## CELE_Y65B4BL.1 (Domain of unknown function DB domain-containing protein) in Caenorhabditis elegans

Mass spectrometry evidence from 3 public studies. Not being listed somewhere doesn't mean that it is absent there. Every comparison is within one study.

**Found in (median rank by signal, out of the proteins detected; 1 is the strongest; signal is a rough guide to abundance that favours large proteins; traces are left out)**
whole body — #2900 of 4900 (2 studies, 2700 to 3100)

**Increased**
whole L1 larvae of Caenorhabditis elegans (wild type N2) | UV-B (60 mJ/cm2, 6 h) vs mock treatment | 1.9x (n=5)
whole L1 larvae of Caenorhabditis elegans lin-52(n771) mutants | UV-B (60 mJ/cm2, 6 h) vs mock treatment | 1.7x (n=5)